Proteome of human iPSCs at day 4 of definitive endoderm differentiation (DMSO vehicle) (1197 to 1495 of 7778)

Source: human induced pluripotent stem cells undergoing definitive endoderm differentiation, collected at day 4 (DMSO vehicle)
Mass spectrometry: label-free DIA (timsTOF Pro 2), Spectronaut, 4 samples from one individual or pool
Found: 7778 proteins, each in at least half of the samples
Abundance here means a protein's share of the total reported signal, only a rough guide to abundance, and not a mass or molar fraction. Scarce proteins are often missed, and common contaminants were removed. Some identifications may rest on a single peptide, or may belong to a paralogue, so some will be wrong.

| gene | protein | amount (%) | detected in |
| --- | --- | --- | --- |
| ALDOC | Fructose-bisphosphate aldolase C | 0.014 | 4/4 |
| GFUS | GDP-L-fucose synthase | 0.014 | 4/4 |
| GTPBP1 | GTP-binding protein 1 | 0.014 | 4/4 |
| USO1 | General vesicular transport factor p115 | 0.014 | 4/4 |
| CRYZ | Quinone oxidoreductase | 0.014 | 4/4 |
| WDR64 | WD repeat-containing protein 64 | 0.014 | 4/4 |
| SMARCA1 | SWI/SNF-related matrix-associated actin-dependent regulator of chromatin subfamily A member 1 | 0.014 | 4/4 |
| RIGI | Antiviral innate immune response receptor RIG-I | 0.014 | 4/4 |
| MYG1 | MYG1 exonuclease | 0.014 | 4/4 |
| RBM4 | RNA-binding protein 4 | 0.014 | 4/4 |
| USP39 | Ubiquitin carboxyl-terminal hydrolase 39 | 0.014 | 4/4 |
| YTHDF2 | YTH domain-containing family protein 2 | 0.014 | 4/4 |
| ACTL6A | Actin-like protein 6A | 0.014 | 4/4 |
| CLPX | ATP-dependent clpX-like chaperone, mitochondrial | 0.014 | 4/4 |
| AGO2 | Protein argonaute-2 | 0.014 | 4/4 |
| IRGQ | Immunity-related GTPase family Q protein | 0.014 | 4/4 |
| RFC4 | Replication factor C subunit 4 | 0.014 | 4/4 |
| DNAJC16 | DnaJ homolog subfamily C member 16 | 0.014 | 4/4 |
| VPS26A | Vacuolar protein sorting-associated protein 26A | 0.014 | 4/4 |
| EMG1 | Ribosomal RNA small subunit methyltransferase NEP1 | 0.014 | 4/4 |
| ATP5MG | ATP synthase F(0) complex subunit g, mitochondrial | 0.014 | 4/4 |
| ARMT1 | Damage-control phosphatase ARMT1 | 0.014 | 4/4 |
| DNM2 | Dynamin-2 | 0.014 | 4/4 |
| ATP5MK | ATP synthase F(0) complex subunit k, mitochondrial | 0.014 | 4/4 |
| CIAPIN1 | Anamorsin | 0.014 | 4/4 |
| TIMM44 | Mitochondrial import inner membrane translocase subunit TIM44 | 0.014 | 4/4 |
| SDCBP | Syntenin-1 | 0.014 | 4/4 |
| AGPS | Alkyldihydroxyacetonephosphate synthase, peroxisomal | 0.014 | 4/4 |
| SNX1 | Sorting nexin-1 | 0.014 | 4/4 |
| PSMB4 | Proteasome subunit beta type-4 | 0.014 | 4/4 |
| HSPA1L | Heat shock 70 kDa protein 1-like | 0.014 | 4/4 |
| PBDC1 | Protein PBDC1 | 0.014 | 4/4 |
| RICTOR | Rapamycin-insensitive companion of mTOR | 0.014 | 4/4 |
| CSRP2 | Cysteine and glycine-rich protein 2 | 0.014 | 4/4 |
| QKI | KH domain-containing RNA-binding protein QKI | 0.014 | 4/4 |
| CALM1/CALM2/CALM3 | Calmodulin-1 | 0.014 | 4/4 |
| EIF3I | Eukaryotic translation initiation factor 3 subunit I | 0.014 | 4/4 |
| CHCHD2 | Coiled-coil-helix-coiled-coil-helix domain-containing protein 2 | 0.014 | 4/4 |
| DIS3 | Exosome complex exonuclease RRP44 | 0.014 | 4/4 |
| DDX23 | Probable ATP-dependent RNA helicase DDX23 | 0.014 | 4/4 |
| CSTF3 | Cleavage stimulation factor subunit 3 | 0.014 | 4/4 |
| PREP | Prolyl endopeptidase | 0.014 | 4/4 |
| SGPL1 | Sphingosine-1-phosphate lyase 1 | 0.014 | 4/4 |
| TOMM40 | Mitochondrial import receptor subunit TOM40 homolog | 0.014 | 4/4 |
| PPP2R2A | Serine/threonine-protein phosphatase 2A 55 kDa regulatory subunit B alpha isoform | 0.014 | 4/4 |
| UQCRC1 | Cytochrome b-c1 complex subunit 1, mitochondrial | 0.014 | 4/4 |
| CZIB | CXXC motif containing zinc binding protein | 0.014 | 4/4 |
| RAD21 | Double-strand-break repair protein rad21 homolog | 0.014 | 4/4 |
| GSPT1 | Eukaryotic peptide chain release factor GTP-binding subunit ERF3A | 0.014 | 4/4 |
| EIF4E | Eukaryotic translation initiation factor 4E | 0.014 | 4/4 |
| PEPD | Xaa-Pro dipeptidase | 0.014 | 4/4 |
| ABHD12 | Lysophosphatidylserine lipase ABHD12 | 0.014 | 4/4 |
| SAFB2 | Scaffold attachment factor B2 | 0.014 | 4/4 |
| ATXN2L | Ataxin-2-like protein | 0.014 | 4/4 |
| CPD | Carboxypeptidase D | 0.014 | 4/4 |
| THOC1 | THO complex subunit 1 | 0.013 | 4/4 |
| NAA15 | N-alpha-acetyltransferase 15, NatA auxiliary subunit | 0.013 | 4/4 |
| MTA3 | Metastasis-associated protein MTA3 | 0.013 | 4/4 |
| CORO1B | Coronin-1B | 0.013 | 4/4 |
| ADI1 | Acireductone dioxygenase | 0.013 | 4/4 |
| MAPK3 | Mitogen-activated protein kinase 3 | 0.013 | 4/4 |
| PRPF40A | Pre-mRNA-processing factor 40 homolog A | 0.013 | 4/4 |
| SERPINE2 | Glia-derived nexin | 0.013 | 4/4 |
| ADD3 | Gamma-adducin | 0.013 | 4/4 |
| PXDN | Peroxidasin homolog | 0.013 | 4/4 |
| CCDC124 | Coiled-coil domain-containing protein 124 | 0.013 | 4/4 |
| USP7 | Ubiquitin carboxyl-terminal hydrolase 7 | 0.013 | 4/4 |
| COG1 | Conserved oligomeric Golgi complex subunit 1 | 0.013 | 4/4 |
| PFDN2 | Prefoldin subunit 2 | 0.013 | 4/4 |
| RP9 | Retinitis pigmentosa 9 protein | 0.013 | 4/4 |
| TYMS | Thymidylate synthase | 0.013 | 4/4 |
| BRD4 | Bromodomain-containing protein 4 | 0.013 | 4/4 |
| APMAP | Adipocyte plasma membrane-associated protein | 0.013 | 4/4 |
| APCS | Serum amyloid P-component | 0.013 | 4/4 |
| NUP43 | Nucleoporin Nup43 | 0.013 | 4/4 |
| CDKAL1 | Threonylcarbamoyladenosine tRNA methylthiotransferase | 0.013 | 4/4 |
| PPFIBP2 | Liprin-beta-2 | 0.013 | 4/4 |
| AIMP1 | Aminoacyl tRNA synthase complex-interacting multifunctional protein 1 | 0.013 | 4/4 |
| PPP1R13L | RelA-associated inhibitor | 0.013 | 4/4 |
| ARHGEF2 | Rho guanine nucleotide exchange factor 2 | 0.013 | 4/4 |
| F11R | Junctional adhesion molecule A | 0.013 | 4/4 |
| GLG1 | Golgi apparatus protein 1 | 0.013 | 4/4 |
| RAB14 | Ras-related protein Rab-14 | 0.013 | 4/4 |
| HSD17B10 | 3-hydroxyacyl-CoA dehydrogenase type-2 | 0.013 | 4/4 |
| RPS15 | Small ribosomal subunit protein uS19 | 0.013 | 4/4 |
| RPAP3 | RNA polymerase II-associated protein 3 | 0.013 | 4/4 |
| ECH1 | Delta(3,5)-Delta(2,4)-dienoyl-CoA isomerase, mitochondrial | 0.013 | 4/4 |
| TLE4 | Transducin-like enhancer protein 4 | 0.013 | 4/4 |
| MAP3K5 | Mitogen-activated protein kinase kinase kinase 5 | 0.013 | 3/4 |
| QTRT1 | Queuine tRNA-ribosyltransferase catalytic subunit 1 | 0.013 | 4/4 |
| CAMK2D | Calcium/calmodulin-dependent protein kinase type II subunit delta | 0.013 | 4/4 |
| TBCD | Tubulin-specific chaperone D | 0.013 | 4/4 |
| HINT1 | Adenosine 5'-monophosphoramidase HINT1 | 0.013 | 4/4 |
| AP3M1 | AP-3 complex subunit mu-1 | 0.013 | 4/4 |
| PAK4 | Serine/threonine-protein kinase PAK 4 | 0.013 | 4/4 |
| EXOSC10 | Exosome complex component 10 | 0.013 | 4/4 |
| NDUFS7 | NADH dehydrogenase [ubiquinone] iron-sulfur protein 7, mitochondrial | 0.013 | 4/4 |
| RPL7L1 | Ribosomal protein uL30-like | 0.013 | 4/4 |
| COX6C | Cytochrome c oxidase subunit 6C | 0.013 | 4/4 |
| MTA1 | Metastasis-associated protein MTA1 | 0.013 | 4/4 |
| LLGL1 | Lethal(2) giant larvae protein homolog 1 | 0.013 | 4/4 |
| MRPL11 | Large ribosomal subunit protein uL11m | 0.013 | 4/4 |
| NECAP2 | Adaptin ear-binding coat-associated protein 2 | 0.013 | 4/4 |
| SURF4 | Surfeit locus protein 4 | 0.013 | 4/4 |
| CCDC7 | Coiled-coil domain-containing protein 7 | 0.013 | 4/4 |
| PYM1 | Partner of Y14 and mago | 0.013 | 4/4 |
| SH3BGRL3 | SH3 domain-binding glutamic acid-rich-like protein 3 | 0.013 | 4/4 |
| PCCB | Propionyl-CoA carboxylase beta chain, mitochondrial | 0.013 | 4/4 |
| TOMM34 | Mitochondrial import receptor subunit TOM34 | 0.013 | 4/4 |
| SEC13 | Protein SEC13 homolog | 0.013 | 4/4 |
| UMPS | Uridine 5'-monophosphate synthase | 0.013 | 4/4 |
| SRRM1 | Serine/arginine repetitive matrix protein 1 | 0.013 | 4/4 |
| AKAP12 | A-kinase anchor protein 12 | 0.013 | 4/4 |
| GGCT | Gamma-glutamylcyclotransferase | 0.013 | 4/4 |
| DCTN3 | Dynactin subunit 3 | 0.013 | 4/4 |
| KPNA4 | Importin subunit alpha-3 | 0.013 | 4/4 |
| DYNC1I2 | Cytoplasmic dynein 1 intermediate chain 2 | 0.013 | 4/4 |
| CARM1 | Histone-arginine methyltransferase CARM1 | 0.013 | 4/4 |
| CYLD | Ubiquitin carboxyl-terminal hydrolase CYLD | 0.013 | 4/4 |
| EIF2B5 | Translation initiation factor eIF2B subunit epsilon | 0.013 | 4/4 |
| CXADR | Coxsackievirus and adenovirus receptor | 0.013 | 4/4 |
| FADS1 | Acyl-CoA (8-3)-desaturase | 0.013 | 4/4 |
| SRPRA | Signal recognition particle receptor subunit alpha | 0.013 | 4/4 |
| RBPMS | RNA-binding protein with multiple splicing | 0.013 | 4/4 |
| MEX3A | RNA-binding protein MEX3A | 0.013 | 4/4 |
| EXOC6B | Exocyst complex component 6B | 0.013 | 4/4 |
| XPO7 | Exportin-7 | 0.013 | 4/4 |
| CER1 | Cerberus | 0.013 | 4/4 |
| CRTAP | Cartilage-associated protein | 0.013 | 4/4 |
| KATNAL1 | Katanin p60 ATPase-containing subunit A-like 1 | 0.013 | 4/4 |
| PPP1CB | Serine/threonine-protein phosphatase PP1-beta catalytic subunit | 0.013 | 4/4 |
| SMC1A | Structural maintenance of chromosomes protein 1A | 0.013 | 4/4 |
| GEMIN5 | Gem-associated protein 5 | 0.013 | 4/4 |
| SMARCA5 | SWI/SNF-related matrix-associated actin-dependent regulator of chromatin subfamily A member 5 | 0.013 | 4/4 |
| MRTO4 | mRNA turnover protein 4 homolog | 0.013 | 4/4 |
| EMC6 | ER membrane protein complex subunit 6 | 0.013 | 4/4 |
| PAIP1 | Polyadenylate-binding protein-interacting protein 1 | 0.013 | 4/4 |
| ACAT1 | Acetyl-CoA acetyltransferase, mitochondrial | 0.013 | 4/4 |
| PSMD12 | 26S proteasome non-ATPase regulatory subunit 12 | 0.013 | 4/4 |
| GFM1 | Elongation factor G, mitochondrial | 0.013 | 4/4 |
| AK4 | Adenylate kinase 4, mitochondrial | 0.013 | 4/4 |
| PLCG1 | 1-phosphatidylinositol 4,5-bisphosphate phosphodiesterase gamma-1 | 0.013 | 4/4 |
| GIGYF2 | GRB10-interacting GYF protein 2 | 0.013 | 4/4 |
| SLIRP | SRA stem-loop-interacting RNA-binding protein, mitochondrial | 0.013 | 4/4 |
| AP3B1 | AP-3 complex subunit beta-1 | 0.013 | 4/4 |
| NUP155 | Nuclear pore complex protein Nup155 | 0.013 | 4/4 |
| DNAJC7 | DnaJ homolog subfamily C member 7 | 0.013 | 4/4 |
| HUWE1 | E3 ubiquitin-protein ligase HUWE1 | 0.013 | 4/4 |
| EML4 | Echinoderm microtubule-associated protein-like 4 | 0.013 | 4/4 |
| NEK9 | Serine/threonine-protein kinase Nek9 | 0.013 | 4/4 |
| ANXA11 | Annexin A11 | 0.013 | 4/4 |
| AKR1B1 | Aldo-keto reductase family 1 member B1 | 0.013 | 4/4 |
| HRH4 | Histamine H4 receptor | 0.013 | 4/4 |
| CRK | Adapter molecule crk | 0.013 | 4/4 |
| PALS2 | Protein PALS2 | 0.013 | 4/4 |
| UQCRC2 | Cytochrome b-c1 complex subunit 2, mitochondrial | 0.013 | 4/4 |
| SOD2 | Superoxide dismutase [Mn], mitochondrial | 0.013 | 4/4 |
| HP1BP3 | Heterochromatin protein 1-binding protein 3 | 0.013 | 4/4 |
| COPS4 | COP9 signalosome complex subunit 4 | 0.013 | 4/4 |
| MYBBP1A | Myb-binding protein 1A | 0.013 | 4/4 |
| HNRNPUL1 | Heterogeneous nuclear ribonucleoprotein U-like protein 1 | 0.013 | 4/4 |
| FAM3C | Protein FAM3C | 0.012 | 4/4 |
| CASK | Peripheral plasma membrane protein CASK | 0.012 | 4/4 |
| MRPL22 | Large ribosomal subunit protein uL22m | 0.012 | 4/4 |
| TRA2A | Transformer-2 protein homolog alpha | 0.012 | 4/4 |
| CTNNBL1 | Beta-catenin-like protein 1 | 0.012 | 4/4 |
| EIF4H | Eukaryotic translation initiation factor 4H | 0.012 | 4/4 |
| BCL7A | B-cell CLL/lymphoma 7 protein family member A | 0.012 | 4/4 |
| ACIN1 | Apoptotic chromatin condensation inducer in the nucleus | 0.012 | 4/4 |
| ERLIN2 | Erlin-2 | 0.012 | 4/4 |
| EXOSC2 | Exosome complex component RRP4 | 0.012 | 4/4 |
| HSPBP1 | Hsp70-binding protein 1 | 0.012 | 4/4 |
| FKBP8 | Peptidyl-prolyl cis-trans isomerase FKBP8 | 0.012 | 4/4 |
| ATP2B1 | Plasma membrane calcium-transporting ATPase 1 | 0.012 | 4/4 |
| EIF5B | Eukaryotic translation initiation factor 5B | 0.012 | 4/4 |
| HECTD1 | E3 ubiquitin-protein ligase HECTD1 | 0.012 | 4/4 |
| SLBP | Histone RNA hairpin-binding protein | 0.012 | 4/4 |
| RO60 | RNA-binding protein RO60 | 0.012 | 4/4 |
| RPL36A | Large ribosomal subunit protein eL42 | 0.012 | 4/4 |
| CAPG | Macrophage-capping protein | 0.012 | 4/4 |
| TOR1AIP1 | Torsin-1A-interacting protein 1 | 0.012 | 4/4 |
| ATP5F1D | ATP synthase F(1) complex subunit delta, mitochondrial | 0.012 | 4/4 |
| EBP | 3-beta-hydroxysteroid-Delta(8),Delta(7)-isomerase | 0.012 | 4/4 |
| DYNC1LI2 | Cytoplasmic dynein 1 light intermediate chain 2 | 0.012 | 4/4 |
| FARSB | Phenylalanine--tRNA ligase beta subunit | 0.012 | 4/4 |
| FAM98B | Protein FAM98B | 0.012 | 4/4 |
| TM9SF4 | Transmembrane 9 superfamily member 4 | 0.012 | 4/4 |
| BACC1 | BPTF-associated chromatin complex component 1 | 0.012 | 4/4 |
| TMX1 | Thioredoxin-related transmembrane protein 1 | 0.012 | 4/4 |
| DFFA | DNA fragmentation factor subunit alpha | 0.012 | 4/4 |
| HLTF | Helicase-like transcription factor | 0.012 | 4/4 |
| SMC4 | Structural maintenance of chromosomes protein 4 | 0.012 | 4/4 |
| NOP2 | 28S rRNA (cytosine(4447)-C(5))-methyltransferase | 0.012 | 4/4 |
| ARHGAP28 | Rho GTPase-activating protein 28 | 0.012 | 4/4 |
| SRC | Proto-oncogene tyrosine-protein kinase Src | 0.012 | 4/4 |
| GAPVD1 | GTPase-activating protein and VPS9 domain-containing protein 1 | 0.012 | 4/4 |
| DLD | Dihydrolipoyl dehydrogenase, mitochondrial | 0.012 | 4/4 |
| ACOT9 | Acyl-coenzyme A thioesterase 9, mitochondrial | 0.012 | 4/4 |
| CBR3 | Carbonyl reductase [NADPH] 3 | 0.012 | 4/4 |
| BOP1 | Ribosome biogenesis protein BOP1 | 0.012 | 4/4 |
| SNW1 | SNW domain-containing protein 1 | 0.012 | 4/4 |
| BOLA2 | BolA-like protein 2 | 0.012 | 4/4 |
| CLTB | Clathrin light chain B | 0.012 | 4/4 |
| XRCC1 | DNA repair protein XRCC1 | 0.012 | 4/4 |
| ATP2A3 | Sarcoplasmic/endoplasmic reticulum calcium ATPase 3 | 0.012 | 4/4 |
| CA2 | Carbonic anhydrase 2 | 0.012 | 4/4 |
| SRI | Sorcin | 0.012 | 4/4 |
| NUS1 | Dehydrodolichyl diphosphate synthase complex subunit NUS1 | 0.012 | 4/4 |
| COPS5 | COP9 signalosome complex subunit 5 | 0.012 | 4/4 |
| SYPL1 | Synaptophysin-like protein 1 | 0.012 | 4/4 |
| EFHD2 | EF-hand domain-containing protein D2 | 0.012 | 4/4 |
| CYC1 | Cytochrome c1, heme protein, mitochondrial | 0.012 | 4/4 |
| EEF1E1 | Eukaryotic translation elongation factor 1 epsilon-1 | 0.012 | 4/4 |
| PRRC1 | Protein PRRC1 | 0.012 | 4/4 |
| CADM4 | Cell adhesion molecule 4 | 0.012 | 4/4 |
| EXOSC9 | Exosome complex component RRP45 | 0.012 | 4/4 |
| MINPP1 | Multiple inositol polyphosphate phosphatase 1 | 0.012 | 4/4 |
| RANGAP1 | Ran GTPase-activating protein 1 | 0.012 | 4/4 |
| GET4 | Golgi to ER traffic protein 4 homolog | 0.012 | 4/4 |
| SUCLA2 | Succinate--CoA ligase [ADP-forming] subunit beta, mitochondrial | 0.012 | 4/4 |
| CENPV | Centromere protein V | 0.012 | 4/4 |
| MAP1LC3B2/MAP1LC3B | Microtubule-associated protein 1 light chain 3 beta 2 | 0.012 | 4/4 |
| STRN4 | Striatin-4 | 0.012 | 4/4 |
| SH3PXD2B | SH3 and PX domain-containing protein 2B | 0.012 | 4/4 |
| LSM4 | U6 snRNA-associated Sm-like protein LSm4 | 0.012 | 4/4 |
| PSMD9 | 26S proteasome non-ATPase regulatory subunit 9 | 0.012 | 4/4 |
| P3H2 | Prolyl 3-hydroxylase 2 | 0.012 | 4/4 |
| VPS33A | Vacuolar protein sorting-associated protein 33A | 0.012 | 4/4 |
| DAP3 | Small ribosomal subunit protein mS29 | 0.012 | 4/4 |
| PDCD10 | Programmed cell death protein 10 | 0.012 | 4/4 |
| ACO2 | Aconitate hydratase, mitochondrial | 0.012 | 4/4 |
| DNAAF5 | Dynein axonemal assembly factor 5 | 0.012 | 4/4 |
| SART3 | Spliceosome associated factor 3, U4/U6 recycling protein | 0.012 | 4/4 |
| IGF2R | Cation-independent mannose-6-phosphate receptor | 0.012 | 4/4 |
| GLUL | Glutamine synthetase | 0.012 | 4/4 |
| STX7 | Syntaxin-7 | 0.012 | 4/4 |
| SRP14 | Signal recognition particle 14 kDa protein | 0.012 | 4/4 |
| SLC27A3 | Long-chain fatty acid transport protein 3 | 0.012 | 4/4 |
| UBE2V2 | Ubiquitin-conjugating enzyme E2 variant 2 | 0.012 | 4/4 |
| RAE1 | mRNA export factor RAE1 | 0.012 | 4/4 |
| GTF3C5 | General transcription factor 3C polypeptide 5 | 0.012 | 4/4 |
| DLST | Dihydrolipoyllysine-residue succinyltransferase component of 2-oxoglutarate dehydrogenase complex, mitochondrial | 0.012 | 4/4 |
| TRIM2 | Tripartite motif-containing protein 2 | 0.012 | 4/4 |
| LAMP1 | Lysosome-associated membrane glycoprotein 1 | 0.012 | 4/4 |
| ELP1 | Elongator complex protein 1 | 0.012 | 4/4 |
| CNPY4 | Protein canopy homolog 4 | 0.012 | 4/4 |
| CPNE1 | Copine-1 | 0.012 | 4/4 |
| ATP6V1A | V-type proton ATPase catalytic subunit A | 0.012 | 4/4 |
| BUB1 | Mitotic checkpoint serine/threonine-protein kinase BUB1 | 0.012 | 4/4 |
| PAPOLA | Poly(A) polymerase alpha | 0.012 | 4/4 |
| RNPEP | Aminopeptidase B | 0.012 | 4/4 |
| ITGB1 | Integrin beta-1 | 0.012 | 4/4 |
| NECAP1 | Adaptin ear-binding coat-associated protein 1 | 0.012 | 4/4 |
| TLN2 | Talin-2 | 0.012 | 4/4 |
| RNPS1 | RNA-binding protein with serine-rich domain 1 | 0.012 | 4/4 |
| ATP6V0D1 | V-type proton ATPase subunit d 1 | 0.012 | 4/4 |
| TIMM13 | Mitochondrial import inner membrane translocase subunit Tim13 | 0.012 | 4/4 |
| DIAPH1 | Protein diaphanous homolog 1 | 0.012 | 4/4 |
| SMC3 | Structural maintenance of chromosomes protein 3 | 0.012 | 4/4 |
| NIPSNAP1 | Protein NipSnap homolog 1 | 0.012 | 4/4 |
| LARP4 | La-related protein 4 | 0.012 | 4/4 |
| RPS27 | Small ribosomal subunit protein eS27 | 0.012 | 4/4 |
| PDCL | Phosducin-like protein | 0.012 | 4/4 |
| XPNPEP1 | Xaa-Pro aminopeptidase 1 | 0.012 | 4/4 |
| SMN1 | Survival motor neuron protein | 0.012 | 4/4 |
| TRAPPC3 | Trafficking protein particle complex subunit 3 | 0.012 | 4/4 |
| KDM3B | Lysine-specific demethylase 3B | 0.012 | 4/4 |
| GTF3C1 | General transcription factor 3C polypeptide 1 | 0.012 | 4/4 |
| HDGFL3 | Hepatoma-derived growth factor-related protein 3 | 0.012 | 4/4 |
| TMEM43 | Transmembrane protein 43 | 0.012 | 4/4 |
| COPS3 | COP9 signalosome complex subunit 3 | 0.012 | 4/4 |
| TASOR2 | Protein TASOR 2 | 0.012 | 4/4 |
| AFAP1 | Actin filament-associated protein 1 | 0.012 | 4/4 |
| DCK | Deoxycytidine kinase | 0.012 | 4/4 |
| GPX8 | Probable glutathione peroxidase 8 | 0.012 | 4/4 |
| RRP9 | U3 small nucleolar RNA-interacting protein 2 | 0.012 | 4/4 |
| TNKS1BP1 | 182 kDa tankyrase-1-binding protein | 0.012 | 4/4 |
| AP2A2 | AP-2 complex subunit alpha-2 | 0.012 | 4/4 |
| MRPL41 | Large ribosomal subunit protein mL41 | 0.012 | 4/4 |
| DTYMK | Thymidylate kinase | 0.012 | 4/4 |
| SMNDC1 | Survival of motor neuron-related-splicing factor 30 | 0.011 | 4/4 |
| ECI1 | Enoyl-CoA delta isomerase 1, mitochondrial | 0.011 | 4/4 |
| CYB5R3 | NADH-cytochrome b5 reductase 3 | 0.011 | 4/4 |
| WDR82 | WD repeat-containing protein 82 | 0.011 | 4/4 |
| PPP4R2 | Serine/threonine-protein phosphatase 4 regulatory subunit 2 | 0.011 | 4/4 |
| GPD2 | Glycerol-3-phosphate dehydrogenase, mitochondrial | 0.011 | 4/4 |
| GNPNAT1 | Glucosamine 6-phosphate N-acetyltransferase | 0.011 | 4/4 |
| PDAP1 | 28 kDa heat- and acid-stable phosphoprotein | 0.011 | 4/4 |
| DCAF7 | DDB1- and CUL4-associated factor 7 | 0.011 | 4/4 |
| UHRF1 | E3 ubiquitin-protein ligase UHRF1 | 0.011 | 4/4 |
| YLPM1 | YLP motif-containing protein 1 | 0.011 | 4/4 |
| SUPT4H1 | Transcription elongation factor SPT4 | 0.011 | 4/4 |
| PAFAH1B3 | Platelet-activating factor acetylhydrolase IB subunit alpha1 | 0.011 | 4/4 |
| FEN1 | Flap endonuclease 1 | 0.011 | 4/4 |
| TXNDC12 | Thioredoxin domain-containing protein 12 | 0.011 | 4/4 |
| DNAJA1 | DnaJ homolog subfamily A member 1 | 0.011 | 4/4 |
| ARID3A | AT-rich interactive domain-containing protein 3A | 0.011 | 4/4 |
| ALDH1B1 | Aldehyde dehydrogenase X, mitochondrial | 0.011 | 4/4 |
| SMARCE1 | SWI/SNF-related matrix-associated actin-dependent regulator of chromatin subfamily E member 1 | 0.011 | 4/4 |